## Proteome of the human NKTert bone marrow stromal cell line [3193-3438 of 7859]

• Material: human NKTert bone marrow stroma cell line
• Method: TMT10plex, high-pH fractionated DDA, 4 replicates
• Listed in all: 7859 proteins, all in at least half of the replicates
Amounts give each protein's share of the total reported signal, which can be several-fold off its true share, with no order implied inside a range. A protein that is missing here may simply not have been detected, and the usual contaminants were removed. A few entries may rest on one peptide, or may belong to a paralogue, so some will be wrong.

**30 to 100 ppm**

| Gene | Description |
| --- | --- |
| AASS | Alpha-aminoadipic semialdehyde synthase, mitochondrial |
| ABHD11 | sn-1-specific diacylglycerol lipase ABHD11 |
| ABHD12 | Lysophosphatidylserine lipase ABHD12 |
| ABHD14B | Putative protein-lysine deacylase ABHD14B |
| ACAD11 | Acyl-CoA dehydrogenase family member 11 |
| ACTR6 | Actin-related protein 6 |
| ADGRE5 | Adhesion G protein-coupled receptor E5 |
| AFG2B | ATPase family gene 2 protein homolog B |
| ALDH3A2 | Aldehyde dehydrogenase family 3 member A2 |
| ANAPC2 | Anaphase-promoting complex subunit 2 |
| ANAPC4 | Anaphase-promoting complex subunit 4 |
| AP3S1 | AP-3 complex subunit sigma-1 |
| APOO | MICOS complex subunit |
| ARHGAP17 | Rho GTPase-activating protein 17 |
| ARHGAP21 | Rho GTPase-activating protein 21 |
| ARID4B | AT-rich interactive domain-containing protein 4B |
| ARMC1 | Armadillo repeat-containing protein 1 |
| ARMC9 | LisH domain-containing protein ARMC9 |
| ATOX1 | Copper transport protein ATOX1 |
| ATP5ME | ATP synthase F(0) complex subunit e, mitochondrial |
| ATP5MG | ATP synthase F(0) complex subunit g, mitochondrial |
| ATP6V0A1 | V-type proton ATPase 116 kDa subunit a 1 |
| AVL9 | Late secretory pathway protein AVL9 homolog |
| BABAM1 | BRISC and BRCA1-A complex member 1 |
| BAG3 | BAG family molecular chaperone regulator 3 |
| BCAS2 | Pre-mRNA-splicing factor SPF27 |
| BCL2L13 | Bcl-2-like protein 13 |
| BDH2 | Dehydrogenase/reductase SDR family member 6 |
| BRD8 | Bromodomain-containing protein 8 |
| C15orf38-AP3S2 | Protein C15orf38-AP3S2 |
| CACNA2D1 | Voltage-dependent calcium channel subunit alpha-2/delta-1 |
| CAMSAP1 | Calmodulin-regulated spectrin-associated protein 1 |
| CAPN7 | Calpain-7 |
| CAPZA2 | F-actin-capping protein subunit alpha-2 |
| CBX8 | Chromobox protein homolog 8 |
| CCBE1 | Collagen and calcium-binding EGF domain-containing protein 1 |
| CCNT1 | Cyclin-T1 |
| CD248 | Endosialin |
| CDC42EP3 | Cdc42 effector protein 3 |
| CENPB | Major centromere autoantigen B |
| CEP135 | Centrosomal protein of 135 kDa |
| CFDP1 | Craniofacial development protein 1 |
| CHM | Rab proteins geranylgeranyltransferase component A 1 |
| CHMP1A | Charged multivesicular body protein 1a |
| CMBL | Carboxymethylenebutenolidase homolog |
| COPS7A | COP9 signalosome complex subunit 7a |
| COX7B | Cytochrome c oxidase subunit 7B, mitochondrial |
| CPOX | Oxygen-dependent coproporphyrinogen-III oxidase, mitochondrial |
| CSTF2 | Cleavage stimulation factor subunit 2 |
| CTPS2 | CTP synthase 2 |
| CWF19L2 | CWF19-like protein 2 |
| DAGLB | Sn1-specific diacylglycerol lipase beta |
| DDAH2 | Putative hydrolase DDAH2 |
| DDX28 | Probable ATP-dependent RNA helicase DDX28 |
| DGKA | Diacylglycerol kinase alpha |
| DIABLO | Diablo homolog, mitochondrial |
| DIMT1 | Dimethyladenosine transferase |
| DNAJC19 | Mitochondrial import inner membrane translocase subunit TIM14 |
| DNPEP | Aspartyl aminopeptidase |
| DOHH | Deoxyhypusine hydroxylase |
| DRAP1 | Dr1-associated corepressor |
| DYNLL1 | Dynein light chain 1, cytoplasmic |
| DYRK1A | Dual specificity tyrosine-phosphorylation-regulated kinase 1A |
| E9PCH4 | Rap guanine nucleotide exchange factor 6 |
| EARS2 | Nondiscriminating glutamyl-tRNA synthetase EARS2, mitochondrial |
| ECM1 | Extracellular matrix protein 1 |
| EGLN1 | Egl nine homolog 1 |
| EMC7 | ER membrane protein complex subunit 7 |
| ENDOD1 | Endonuclease domain-containing 1 protein |
| ENO2 | Gamma-enolase |
| EPDR1 | Mammalian ependymin-related protein 1 |
| EPHX1 | Epoxide hydrolase 1 |
| EXT2 | Exostosin-2 |
| F5H5P2 | 2-oxoisovalerate dehydrogenase subunit alpha |
| FAM120C | Constitutive coactivator of PPAR-gamma-like protein 2 |
| FAM83H | Protein FAM83H |
| FER | Tyrosine-protein kinase Fer |
| FHIP2A | FHF complex subunit HOOK interacting protein 2A |
| FOXRED1 | FAD-dependent oxidoreductase domain-containing protein 1 |
| G3V599 | Melanoma inhibitory activity protein 2 |
| GATB | Glutamyl-tRNA(Gln) amidotransferase subunit B, mitochondrial |
| GCC1 | GRIP and coiled-coil domain-containing protein 1 |
| GCFC2 | Intron Large complex component GCFC2 |
| GDAP1 | Ganglioside-induced differentiation-associated protein 1 |
| GIT1 | ARF GTPase-activating protein GIT1 |
| GLE1 | mRNA export factor GLE1 |
| GLTP | Glycolipid transfer protein |
| GLYR1 | Cytokine-like nuclear factor N-PAC |
| GMPPA | Mannose-1-phosphate guanylyltransferase regulatory subunit alpha |
| GNAQ | Guanine nucleotide-binding protein G(q) subunit alpha |
| GNB1 | Guanine nucleotide-binding protein G(I)/G(S)/G(T) subunit beta-1 |
| GNPDA2 | Glucosamine-6-phosphate deaminase 2 |
| GOLM2 | Protein GOLM2 |
| GPRASP2 | G-protein coupled receptor-associated sorting protein 2 |
| GTPBP6 | Putative GTP-binding protein 6 |
| GUF1 | Translation factor GUF1, mitochondrial |
| GYS1 | Glycogen [starch] synthase, muscle |
| HEXIM1 | Protein HEXIM1 |
| IFI44 | Interferon-induced protein 44 |
| IKBKG | NF-kappa-B essential modulator |
| INCENP | Inner centromere protein |
| IQSEC1 | IQ motif and SEC7 domain-containing protein 1 |
| KAT7 | Histone acetyltransferase KAT7 |
| KCTD10 | BTB/POZ domain-containing adapter for CUL3-mediated RhoA degradation protein 3 |
| KIF3A | Kinesin-like protein |
| KPNA3 | Importin subunit alpha-4 |
| LENG8 | Leukocyte receptor cluster member 8 |
| LMF2 | Lipase maturation factor 2 |
| LTV1 | Protein LTV1 homolog |
| MAIP1 | m-AAA protease-interacting protein 1, mitochondrial |
| MALT1 | Mucosa-associated lymphoid tissue lymphoma translocation protein 1 |
| MANF | Mesencephalic astrocyte-derived neurotrophic factor |
| MAP2K4 | Dual specificity mitogen-activated protein kinase kinase 4 |
| MAP3K2 | Mitogen-activated protein kinase kinase kinase 2 |
| MBD2 | Methyl-CpG-binding domain protein 2 |
| ME1 | NADP-dependent malic enzyme |
| MGLL | Monoglyceride lipase |
| MPHOSPH6 | M-phase phosphoprotein 6 |
| MRPL11 | Large ribosomal subunit protein uL11m |
| MRPL17 | Large ribosomal subunit protein bL17m |
| MRPL2 | Large ribosomal subunit protein uL2m |
| MRPL21 | Large ribosomal subunit protein bL21m |
| MRPL28 | 39S ribosomal protein L28, mitochondrial |
| MRPL4 | 39S ribosomal protein L4, mitochondrial |
| MRPL46 | Large ribosomal subunit protein mL46 |
| MRPL48 | Large ribosomal subunit protein mL48 |
| MRPS25 | Small ribosomal subunit protein mS25 |
| MRPS28 | Small ribosomal subunit protein bS1m |
| MRPS7 | 28S ribosomal protein S7, mitochondrial |
| MTCL1 | Microtubule cross-linking factor 1 |
| MTMR1 | Myotubularin-related protein 1 |
| MTMR12 | Myotubularin-related protein 12 |
| NACC1 | Nucleus accumbens-associated protein 1 |
| NDUFA13 | NADH dehydrogenase [ubiquinone] 1 alpha subcomplex subunit 13 |
| NDUFB10 | NADH dehydrogenase [ubiquinone] 1 beta subcomplex subunit 10 |
| NDUFC2 | NADH dehydrogenase [ubiquinone] 1 subunit C2 |
| NEFL | Neurofilament light polypeptide |
| NEK6 | Serine/threonine-protein kinase Nek6 |
| NGDN | Neuroguidin |
| NGLY1 | Peptide-N(4)-(N-acetyl-beta-glucosaminyl)asparagine amidase |
| NOC4L | Nucleolar complex protein 4 homolog |
| NOL9 | Polynucleotide 5'-hydroxyl-kinase NOL9 |
| NOM1 | Nucleolar MIF4G domain-containing protein 1 |
| NSUN5 | 28S rRNA (cytosine-C(5))-methyltransferase |
| NT5C3A | Cytosolic 5'-nucleotidase 3A |
| NUDCD2 | NudC domain-containing protein 2 |
| NUDT9 | ADP-ribose pyrophosphatase, mitochondrial |
| OXR1 | Oxidation resistance protein 1 |
| PAFAH1B3 | Platelet-activating factor acetylhydrolase IB subunit alpha1 |
| PARP2 | Poly [ADP-ribose] polymerase |
| PCID2 | PCI domain-containing protein 2 |
| PDE6D | Retinal rod rhodopsin-sensitive cGMP 3',5'-cyclic phosphodiesterase subunit delta |
| PGRMC1 | Membrane-associated progesterone receptor component 1 |
| PHF2 | Lysine-specific demethylase PHF2 |
| PHKA2 | Phosphorylase b kinase regulatory subunit alpha, liver isoform |
| PHLDA1 | Pleckstrin homology-like domain family A member 1 |
| PIP4K2B | Phosphatidylinositol 5-phosphate 4-kinase type-2 beta |
| PKD2 | Polycystin-2 |
| PLPBP | Pyridoxal phosphate homeostasis protein |
| POLR2H | DNA-directed RNA polymerases I, II, and III subunit RPABC3 |
| PPP1CA | Serine/threonine-protein phosphatase PP1-alpha catalytic subunit |
| PPP1R12C | Protein phosphatase 1 regulatory subunit 12C |
| PPP2R5C | Serine/threonine-protein phosphatase 2A 56 kDa regulatory subunit gamma isoform |
| PPP4C | Serine/threonine-protein phosphatase 4 catalytic subunit |
| PRPS1 | Ribose-phosphate pyrophosphokinase 1 |
| PRPSAP1 | Phosphoribosyl pyrophosphate synthase-associated protein 1 |
| PRUNE2 | Protein prune homolog 2 |
| PSMB8 | Proteasome subunit beta type-8 |
| PSMG1 | Proteasome assembly chaperone 1 |
| PSMG2 | Proteasome assembly chaperone 2 |
| PTER | N-acetyltaurine hydrolase |
| PTPRF | Receptor-type tyrosine-protein phosphatase F |
| QSOX1 | Sulfhydryl oxidase 1 |
| RAB5A | Ras-related protein Rab-5A |
| RAB8B | Ras-related protein Rab-8B |
| RALBP1 | RalA-binding protein 1 |
| RBM7 | RNA binding motif protein 7, isoform CRA_c |
| RICTOR | Rapamycin-insensitive companion of mTOR |
| RNF31 | E3 ubiquitin-protein ligase RNF31 |
| RPA3 | Replication protein A 14 kDa subunit |
| RPP30 | Ribonuclease P protein subunit p30 |
| RPS19BP1 | Active regulator of SIRT1 |
| RSRC2 | Arginine/serine-rich coiled-coil protein 2 |
| RTTN | Rotatin |
| RWDD1 | RWD domain-containing protein 1 |
| SCAMP2 | Secretory carrier-associated membrane protein 2 |
| SCCPDH | Saccharopine dehydrogenase-like oxidoreductase |
| SDF2L1 | Stromal cell-derived factor 2-like protein 1 |
| SEC24A | Protein transport protein Sec24A |
| SIL1 | Nucleotide exchange factor SIL1 |
| SLC12A2 | Solute carrier family 12 member 2 |
| SLC25A32 | Solute carrier family 25 member 32 |
| SLC2A1 | Solute carrier family 2, facilitated glucose transporter member 1 |
| SLC30A9 | Proton-coupled zinc antiporter SLC30A9, mitochondrial |
| SLC38A1 | Sodium-coupled neutral amino acid transporter 1 |
| SLFN5 | Schlafen family member 5 |
| SLIRP | SRA stem-loop-interacting RNA-binding protein, mitochondrial |
| SMARCB1 | SWI/SNF related, matrix associated, actin dependent regulator of chromatin, subfamily b, member 1, isoform CRA_c |
| SPATA20 | Spermatogenesis-associated protein 20 |
| SPATS2 | Spermatogenesis-associated serine-rich protein 2 |
| SPRYD4 | SPRY domain-containing protein 4 |
| STAMBPL1 | AMSH-like protease |
| STAU2 | Double-stranded RNA-binding protein Staufen homolog 2 |
| STRN4 | Striatin-4 |
| STX7 | Syntaxin-7 |
| SURF1 | Surfeit locus protein 1 |
| TAF4 | Transcription initiation factor TFIID subunit 4 |
| TAF5 | Transcription initiation factor TFIID subunit 5 |
| TBC1D8B | TBC1 domain family member 8B |
| TFB1M | Dimethyladenosine transferase 1, mitochondrial |
| TGFBRAP1 | Transforming growth factor-beta receptor-associated protein 1 |
| THOC6 | THO complex subunit 6 |
| TJAP1 | Tight junction-associated protein 1 |
| TK1 | Thymidine kinase, cytosolic |
| TLK2 | Serine/threonine-protein kinase tousled-like 2 |
| TM9SF2 | Transmembrane 9 superfamily member 2 |
| TMEM126A | Transmembrane protein 126A |
| TNS3 | Tensin-3 |
| TOE1 | Target of EGR1 protein 1 |
| TOR1B | Torsin-1B |
| TRAF3IP2 | E3 ubiquitin ligase TRAF3IP2 |
| TRAPPC1 | Trafficking protein particle complex subunit 1 |
| TRAPPC11 | Trafficking protein particle complex subunit 11 |
| TRAPPC5 | Trafficking protein particle complex subunit 5 |
| TRIM47 | E3 ubiquitin-protein ligase TRIM47 |
| TRIP6 | Thyroid receptor-interacting protein 6 |
| TRPV2 | Transient receptor potential cation channel subfamily V member 2 |
| TRUB1 | Pseudouridylate synthase TRUB1 |
| TUBA4A | Tubulin alpha-4A chain |
| TUSC3 | Tumor suppressor candidate 3 |
| TXNL4A | Thioredoxin-like protein 4A |
| UBE2E1 | Ubiquitin-conjugating enzyme E2 E1 |
| UBE2T | Ubiquitin-conjugating enzyme E2 T |
| UCHL3 | Ubiquitin carboxyl-terminal hydrolase |
| USP19 | Ubiquitin carboxyl-terminal hydrolase 19 |
| VAMP7 | Vesicle-associated membrane protein 7 |
| VCPIP1 | Deubiquitinating protein VCPIP1 |
| VPS26B | Vacuolar protein sorting-associated protein 26B |
| VPS51 | Vacuolar protein sorting-associated protein 51 homolog |
| WDR55 | WD repeat-containing protein 55 |
| WDR62 | WD repeat-containing protein 62 |
| WDR76 | WD repeat-containing protein 76 |
| YTHDF3 | YTH domain-containing family protein 3 |
| ZBTB7A | Zinc finger and BTB domain-containing protein 7A |
| ZFYVE1 | Zinc finger FYVE domain-containing protein 1 |
| ZNF706 | Zinc finger protein 706 |